Uncharacterized protein (PF3D7_1244700), Plasmodium falciparum [Q8I4Y4]

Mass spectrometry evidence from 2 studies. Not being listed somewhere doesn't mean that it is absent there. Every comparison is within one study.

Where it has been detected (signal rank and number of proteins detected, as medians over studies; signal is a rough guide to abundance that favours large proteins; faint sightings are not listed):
• gametocytes — no. 1600 of 4300 (1 study)
• cultured cells (Plasmodium falciparum with Homo sapiens) — no. 1600 of 2500 (1 study)
• cultured cells — no. 2200 of 4100 (1 study)